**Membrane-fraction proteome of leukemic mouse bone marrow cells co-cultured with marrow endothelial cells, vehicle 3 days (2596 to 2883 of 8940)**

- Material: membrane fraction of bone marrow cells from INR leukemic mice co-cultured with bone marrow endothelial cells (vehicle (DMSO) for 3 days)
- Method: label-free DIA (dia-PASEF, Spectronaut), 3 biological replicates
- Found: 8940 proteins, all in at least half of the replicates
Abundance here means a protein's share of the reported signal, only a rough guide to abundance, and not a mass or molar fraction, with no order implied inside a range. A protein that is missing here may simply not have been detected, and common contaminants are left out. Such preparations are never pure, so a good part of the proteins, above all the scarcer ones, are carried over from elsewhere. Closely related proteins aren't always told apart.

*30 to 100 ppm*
Gene	Accession	Protein name
Abhd5	Q9DBL9	1-acylglycerol-3-phosphate O-acyltransferase ABHD5
Acp2	P24638	Lysosomal acid phosphatase
Actr1b	Q8R5C5	Beta-centractin
Adam9	Q61072	Disintegrin and metalloproteinase domain-containing protein 9
Adcy4	Q91WF3	Adenylate cyclase type 4
Adsl	P54822	Adenylosuccinate lyase
Agfg1	Q8K2K6	Arf-GAP domain and FG repeat-containing protein 1
Aldh3b1	Q80VQ0	Aldehyde dehydrogenase family 3 member B1
Alg1	Q921Q3	Chitobiosyldiphosphodolichol beta-mannosyltransferase
Anapc2	Q8BZQ7	Anaphase-promoting complex subunit 2
Arhgap25	Q8BYW1	Rho GTPase-activating protein 25
Arpp19	P56212	cAMP-regulated phosphoprotein 19
Ascc3	E9PZJ8	Activating signal cointegrator 1 complex subunit 3
Ash2l	Q91X20	Set1/Ash2 histone methyltransferase complex subunit ASH2
Asns	Q61024	Asparagine synthetase [glutamine-hydrolyzing]
Asrgl1	Q8C0M9	Isoaspartyl peptidase/L-asparaginase
Atp7a	Q64430	Copper-transporting ATPase 1
B3gnt8	Q8R3I9	UDP-GlcNAc:betaGal beta-1,3-N-acetylglucosaminyltransferase 8
B4galt1	P15535	Beta-1,4-galactosyltransferase 1
Babam2	Q8K3W0	BRISC and BRCA1-A complex member 2
Bag2	Q91YN9	BAG family molecular chaperone regulator 2
Bicd2	Q921C5	Protein bicaudal D homolog 2
Bin2	D3Z6Q9	Bridging integrator 2
Blvrb	Q923D2	Flavin reductase (NADPH)
Bod1l	E9Q6J5	Biorientation of chromosomes in cell division protein 1-like 1
Cant1	Q8VCF1	Soluble calcium-activated nucleotidase 1
Cavin3	Q91VJ2	Caveolae-associated protein 3
Ccz1	Q8C1Y8	Vacuolar fusion protein CCZ1 homolog
Cd151	O35566	CD151 antigen
Cdc16	Q8R349	Cell division cycle protein 16 homolog
Cdh5	P55284	Cadherin-5
Cdk9	Q99J95	Cyclin-dependent kinase 9
Cdkn2aip	Q8BI72	CDKN2A-interacting protein
Chmp2a	Q9DB34	Charged multivesicular body protein 2a
Chst14	Q80V53	Carbohydrate sulfotransferase 14
Clasp2	Q8BRT1	CLIP-associating protein 2
Cox7c	P17665	Cytochrome c oxidase subunit 7C, mitochondrial
Crat	P47934	Carnitine O-acetyltransferase
Crlf3	Q9Z2L7	Cytokine receptor-like factor 3
Csf2rb	P26955	Cytokine receptor common subunit beta
Csnk1g3	Q8C4X2	Casein kinase I isoform gamma-3
Cst3	P21460	Cystatin-C
Cul5	Q9D5V5	Cullin-5
Cyfip2	Q5SQX6	Cytoplasmic FMR1-interacting protein 2
Dag1	Q62165	Dystroglycan 1
Daglb	Q91WC9	Diacylglycerol lipase-beta
Dcp1a	Q91YD3	mRNA-decapping enzyme 1A
Ddx18	Q8K363	ATP-dependent RNA helicase DDX18
Dhrsx	Q8VBZ0	Polyprenol dehydrogenase
Dhx58	Q99J87	ATP-dependent RNA helicase DHX58
Dido1	Q8C9B9	Death-inducer obliterator 1
Dipk1a	Q9D6I7	Divergent protein kinase domain 1A
Dis3	Q9CSH3	Exosome complex exonuclease RRP44
Dnajc15	Q78YY6	DnaJ homolog subfamily C member 15
Dpysl3	Q62188	Dihydropyrimidinase-related protein 3
Drg1	P32233	Developmentally-regulated GTP-binding protein 1
Ecsit	Q9QZH6	Evolutionarily conserved signaling intermediate in Toll pathway, mitochondrial
Eed	Q921E6	Polycomb protein EED
Egln1	Q91YE3	Egl nine homolog 1
Elob	P62869	Elongin-B
Elp1	Q7TT37	Elongator complex protein 1
Emg1	O35130	Ribosomal RNA small subunit methyltransferase NEP1
Eogt	Q8BYW9	EGF domain-specific O-linked N-acetylglucosamine transferase
Erg	P81270	Transcriptional regulator ERG
Exoc2	Q9D4H1	Exocyst complex component 2
F2rl3	O88634	Proteinase-activated receptor 4
Fbxl20	Q9CZV8	F-box/LRR-repeat protein 20
Flot2	Q60634	Flotillin-2
Fmr1	P35922	Fragile X messenger ribonucleoprotein 1
Foxred2	Q3USW5	FAD-dependent oxidoreductase domain-containing protein 2
Frmd8	Q3UFK8	FERM domain-containing protein 8
Furin	P23188	Furin
Fxr2	Q9WVR4	RNA-binding protein FXR2
Gabpa	Q00422	GA-binding protein alpha chain
Gadd45gip1	Q9CR59	Large ribosomal subunit protein mL64
Gak	Q99KY4	Cyclin-G-associated kinase
Galnt7	Q80VA0	N-acetylgalactosaminyltransferase 7
Gbf1	Q6DFZ1	Golgi-specific brefeldin A-resistance guanine nucleotide exchange factor 1
Gdi1	P50396	Rab GDP dissociation inhibitor alpha
Gemin5	Q8BX17	Gem-associated protein 5
Gga1	Q8R0H9	ADP-ribosylation factor-binding protein GGA1
Git2	Q9JLQ2	ARF GTPase-activating protein GIT2
Gla	P51569	Alpha-galactosidase A
Gle1	Q8R322	mRNA export factor GLE1
Glipr1	Q9CWG1	Glioma pathogenesis-related protein 1
Glrx5	Q80Y14	Glutaredoxin-related protein 5, mitochondrial
Glt8d1	Q6NSU3	Glycosyltransferase 8 domain-containing protein 1
Gnptab	Q69ZN6	N-acetylglucosamine-1-phosphotransferase subunits alpha/beta
Gopc	Q8BH60	Golgi-associated PDZ and coiled-coil motif-containing protein
Gpat4	Q8K2C8	Glycerol-3-phosphate acyltransferase 4
Gramd4	Q8CB44	GRAM domain-containing protein 4
H2-DMb1	P35737	Class II histocompatibility antigen, M beta 1 chain
Haus3	Q8QZX2	HAUS augmin-like complex subunit 3
Hells	Q60848	Lymphocyte-specific helicase
Hint1	P70349	Adenosine 5'-monophosphoramidase HINT1
Hint2	Q9D0S9	Adenosine 5'-monophosphoramidase HINT2
Hnrnpll	Q921F4	Heterogeneous nuclear ribonucleoprotein L-like
Hscb	Q8K3A0	Iron-sulfur cluster co-chaperone protein HscB
Hspa12b	Q9CZJ2	Heat shock 70 kDa protein 12B
Hspa14	Q99M31	Heat shock 70 kDa protein 14
Hspg2	Q05793	Basement membrane-specific heparan sulfate proteoglycan core protein
Iap	P03975	IgE-binding protein
Ifi30	Q9ESY9	Gamma-interferon-inducible lysosomal thiol reductase
Il3ra	P26952	Interleukin-3 receptor subunit alpha
Ilk	O55222	Scaffold protein ILK
Insr	P15208	Insulin receptor
Ints10	Q8K2A7	Integrator complex subunit 10
Isoc1	Q91V64	Isochorismatase domain-containing protein 1
Itga3	Q62470	Integrin alpha-3
Itga7	Q61738	Integrin alpha-7
Jam2	Q9JI59	Junctional adhesion molecule B
Kcnab2	P62482	Voltage-gated potassium channel subunit beta-2
Kifc1	Q9QWT9	Kinesin-like protein KIFC1
Kit	P05532	Mast/stem cell growth factor receptor Kit
Klra4	Q60651	Killer cell lectin-like receptor 4
Knop1	Q9Z2Q2	Lysine-rich nucleolar protein 1
Lactb	Q9EP89	Serine beta-lactamase-like protein LACTB, mitochondrial
Lactb2	Q99KR3	Endoribonuclease LACTB2
Lemd3	Q9WU40	Inner nuclear membrane protein Man1
Lrrc25	Q8K1T1	Leucine-rich repeat-containing protein 25
Lrrfip1	Q3UZ39	Leucine-rich repeat flightless-interacting protein 1
Lsm12	Q9D0R8	Protein LSM12
Lxn	P70202	Latexin
Lyz2	P08905	Lysozyme C-2
Map2k2	Q63932	Dual specificity mitogen-activated protein kinase kinase 2
Mccc2	Q3ULD5	Methylcrotonoyl-CoA carboxylase beta chain, mitochondrial
Mcee	Q9D1I5	Methylmalonyl-CoA epimerase, mitochondrial
Mcm9	Q2KHI9	DNA helicase MCM9
Mcmbp	Q8R3C0	Mini-chromosome maintenance complex-binding protein
Memo1	Q91VH6	Protein MEMO1
Mettl9	Q9EPL4	Protein-L-histidine N-pros-methyltransferase
Mff	Q6PCP5	Mitochondrial fission factor
Micos13	Q8R404	MICOS complex subunit MIC13
Mmgt1	Q8K273	ER membrane protein complex subunit 5
Mrpl22	Q8BU88	Large ribosomal subunit protein uL22m
Mrpl43	Q99N89	Large ribosomal subunit protein mL43
Mrpl58	Q8R035	Large ribosomal subunit protein mL62
Mtif2	Q91YJ5	Translation initiation factor IF-2, mitochondrial
Mvd	Q99JF5	Diphosphomevalonate decarboxylase
Myo5b	P21271	Unconventional myosin-Vb
Nae1	Q8VBW6	NEDD8-activating enzyme E1 regulatory subunit
Nap1l4	Q78ZA7	Nucleosome assembly protein 1-like 4
Ncapd3	Q6ZQK0	Condensin-2 complex subunit D3
Ncapg2	Q6DFV1	Condensin-2 complex subunit G2
Ndst1	Q3UHN9	Bifunctional heparan sulfate N-deacetylase/N-sulfotransferase 1
Ndufaf5	A2APY7	Arginine-hydroxylase NDUFAF5, mitochondrial
Ndufs5	Q99LY9	NADH dehydrogenase [ubiquinone] iron-sulfur protein 5
Nedd4	P46935	E3 ubiquitin-protein ligase NEDD4
Nemp1	Q6ZQE4	Nuclear envelope integral membrane protein 1
Nrdc	Q8BHG1	Nardilysin
Nt5e	Q61503	5'-nucleotidase
Nudcd1	Q6PIP5	NudC domain-containing protein 1
Nudt9	Q8BVU5	ADP-ribose pyrophosphatase, mitochondrial
Nxt1	Q9QZV9	NTF2-related export protein 1
Opa3	Q505D7	Optic atrophy 3 protein homolog
Osbpl11	Q8CI95	Oxysterol-binding protein-related protein 11
Pacc1	Q9D771	Proton-activated chloride channel
Pafah1b3	Q61205	Platelet-activating factor acetylhydrolase IB subunit alpha1
Pak1ip1	Q9DCE5	p21-activated protein kinase-interacting protein 1
Papola	Q61183	Poly(A) polymerase alpha
Parp9	Q8CAS9	Protein mono-ADP-ribosyltransferase PARP9
Pcnp	Q6P8I4	PEST proteolytic signal-containing nuclear protein
Pdcd5	P56812	Programmed cell death protein 5
Pex13	Q9D0K1	Peroxisomal membrane protein PEX13
Pex3	Q9QXY9	Peroxisomal biogenesis factor 3
Pgm2	Q7TSV4	Phosphopentomutase
Phf5a	P83870	PHD finger-like domain-containing protein 5A
Pitpnm1	O35954	Membrane-associated phosphatidylinositol transfer protein 1
Pnpla2	Q8BJ56	Patatin-like phospholipase domain-containing protein 2
Poglut3	G5E897	Protein O-glucosyltransferase 3
Pou2f1	P25425	POU domain, class 2, transcription factor 1
Ppie	Q9QZH3	Peptidyl-prolyl cis-trans isomerase E
Ppig	A2AR02	Peptidyl-prolyl cis-trans isomerase G
Ppil3	Q9D6L8	Peptidyl-prolyl cis-trans isomerase-like 3
Ppm1b	P36993	Protein phosphatase 1B
Ppme1	Q8BVQ5	Protein phosphatase methylesterase 1
Ppp4c	P97470	Serine/threonine-protein phosphatase 4 catalytic subunit
Pqbp1	Q91VJ5	Polyglutamine-binding protein 1
Prc1	Q99K43	Protein regulator of cytokinesis 1
Prep	Q9QUR6	Prolyl endopeptidase
Prkar2b	P31324	cAMP-dependent protein kinase type II-beta regulatory subunit
Prorp	Q8JZY4	Mitochondrial ribonuclease P catalytic subunit
Psph	Q99LS3	Phosphoserine phosphatase
Ptpmt1	Q66GT5	Phosphatidylglycerophosphatase and protein-tyrosine phosphatase 1
Ptpn2	Q06180	Tyrosine-protein phosphatase non-receptor type 2
Purb	O35295	Transcriptional regulator protein Pur-beta
Pwp1	Q99LL5	Periodic tryptophan protein 1 homolog
Qki	Q9QYS9	KH domain-containing RNA-binding protein QKI
Rab11a	P62492	Ras-related protein Rab-11A
Rab19	P35294	Ras-related protein Rab-19
Rala	P63321	Ras-related protein Ral-A
Ranbp9	P69566	Ran-binding protein 9
Rap1gds1	E9Q912	Rap1 GTPase-GDP dissociation stimulator 1
Rbbp6	P97868	E3 ubiquitin-protein ligase RBBP6
Rbl1	Q64701	Retinoblastoma-like protein 1
Rdh12	Q8BYK4	Retinol dehydrogenase 12
Rfc2	Q9WUK4	Replication factor C subunit 2
Rfc5	Q9D0F6	Replication factor C subunit 5
Rft1	Q8C3B8	Man(5)GlcNAc(2)-PP-dolichol translocation protein RFT1
Ripk1	Q60855	Receptor-interacting serine/threonine-protein kinase 1
Rmc1	Q8VC42	Regulator of MON1-CCZ1 complex
Rmdn1	Q9DCV4	Regulator of microtubule dynamics protein 1
Rmdn3	Q3UJU9	Regulator of microtubule dynamics protein 3
Rnf40	Q3U319	E3 ubiquitin-protein ligase BRE1B
Rock1	P70335	Rho-associated protein kinase 1
Romo1	P60603	Reactive oxygen species modulator 1
Rp2	Q9EPK2	Protein XRP2
Rpia	P47968	Ribose-5-phosphate isomerase
Rpl21	O09167	Large ribosomal subunit protein eL21
Rpl3l	E9PWZ3	Large ribosomal subunit protein uL3-like
Rps11	P62281	Small ribosomal subunit protein uS17
Rps6ka5	Q8C050	Ribosomal protein S6 kinase alpha-5
Rrm2	P11157	Ribonucleoside-diphosphate reductase subunit M2
Rrp1b	Q91YK2	Ribosomal RNA processing protein 1 homolog B
Rtn4ip1	Q924D0	NAD(P)H oxidoreductase RTN4IP1, mitochondrial
Sash1	P59808	SAM and SH3 domain-containing protein 1
Scly	Q9JLI6	Selenocysteine lyase
Selenoh	Q3UQA7	Selenoprotein H
Selenoi	Q80TA1	Ethanolaminephosphotransferase 1
Serpinb6	Q60854	Serpin B6
Sigirr	Q9JLZ8	Single Ig IL-1-related receptor
Sirt5	Q8K2C6	NAD-dependent protein deacylase sirtuin-5, mitochondrial
Slc12a2	P55012	Solute carrier family 12 member 2
Slc25a32	Q8BMG8	Solute carrier family 25 member 32
Slc30a6	Q8BJM5	Zinc transporter 6
Slc30a9	Q5IRJ6	Proton-coupled zinc antiporter SLC30A9, mitochondrial
Slc31a1	Q8K211	High affinity copper uptake protein 1
Slc33a1	Q99J27	Acetyl-coenzyme A transporter 1
Slc35a3	Q8R1T4	UDP-N-acetylglucosamine transporter
Slc39a10	Q6P5F6	Zinc transporter ZIP10
Slc39a11	Q8BWY7	Zinc transporter ZIP11
Slc7a6	Q8BGK6	Y+L amino acid transporter 2
Slc9a6	A1L3P4	Sodium/hydrogen exchanger 6
Smarcc1	P97496	SWI/SNF complex subunit SMARCC1
Smdt1	Q9DB10	Essential MCU regulator, mitochondrial
Smg1	Q8BKX6	Serine/threonine-protein kinase SMG1
Snx6	Q6P8X1	Sorting nexin-6
Sp110	Q8BVK9	Sp110 nuclear body protein
Spast	Q9QYY8	Spastin
Sppl2a	Q9JJF9	Signal peptide peptidase-like 2A
Spryd7	Q3TFQ1	SPRY domain-containing protein 7
Srp9	P49962	Signal recognition particle 9 kDa protein
Stat5b	P42232	Signal transducer and activator of transcription 5B
Stat6	P52633	Signal transducer and transcription activator 6
Strip1	Q8C079	Striatin-interacting protein 1
Sumf1	Q8R0F3	Formylglycine-generating enzyme
Tamm41	Q3TUH1	Phosphatidate cytidylyltransferase, mitochondrial
Tapbpl	Q8VD31	Tapasin-related protein
Tbcb	Q9D1E6	Tubulin-folding cofactor B
Tbcd	Q8BYA0	Tubulin-specific chaperone D
Tbxas1	P36423	Thromboxane-A synthase
Tek	Q02858	Angiopoietin-1 receptor
Thoc6	Q5U4D9	THO complex subunit 6 homolog
Thop1	Q8C1A5	Thimet oligopeptidase
Timmdc1	Q8BUY5	Complex I assembly factor TIMMDC1, mitochondrial
Tm7sf2	Q71KT5	Delta(14)-sterol reductase TM7SF2
Tmem147	Q9CQG6	BOS complex subunit TMEM147
Tmem168	Q91VX9	Transmembrane protein 168
Tmem259	Q8CIV2	Membralin
Tmem59	Q9QY73	Transmembrane protein 59
Tmtc3	Q8BRH0	Protein O-mannosyl-transferase TMTC3
Tollip	Q9QZ06	Toll-interacting protein
Tomm34	Q9CYG7	Mitochondrial import receptor subunit TOM34
Tpst2	O88856	Protein-tyrosine sulfotransferase 2
Tram2	Q924Z5	Translocating chain-associated membrane protein 2
Trim14	Q8BVW3	Tripartite motif-containing protein 14
Tsnax	Q9QZE7	Translin-associated protein X
Tspan13	Q9D8C2	Tetraspanin-13
Ttyh3	Q6P5F7	Protein tweety homolog 3
Tuba8	Q9JJZ2	Tubulin alpha-8 chain
Txndc11	Q8K2W3	Thioredoxin domain-containing protein 11
Txnip	Q8BG60	Thioredoxin-interacting protein
U2af1l4	Q8BGJ9	Splicing factor U2AF 26 kDa subunit
Ube2a	Q9Z255	Ubiquitin-conjugating enzyme E2 A
Ube3a	O08759	Ubiquitin-protein ligase E3A
Ubl4a	P21126	Ubiquitin-like protein 4A
Ubr4	A2AN08	E3 ubiquitin-protein ligase UBR4
Ubxn1	Q922Y1	UBX domain-containing protein 1
Use1	Q9CQ56	Vesicle transport protein USE1
Vac14	Q80WQ2	Protein VAC14 homolog
Vps18	Q8R307	Vacuolar protein sorting-associated protein 18 homolog
Vps26c	O35075	Vacuolar protein sorting-associated protein 26C
Vps37a	Q8CHS8	Vacuolar protein sorting-associated protein 37A
Wasf2	Q8BH43	Actin-binding protein WASF2
Wdfy2	Q8BUB4	WD repeat and FYVE domain-containing protein 2
Wdhd1	P59328	WD repeat and HMG-box DNA-binding protein 1
Yif1a	Q91XB7	Protein YIF1A
Zmiz1	Q6P1E1	Zinc finger MIZ domain-containing protein 1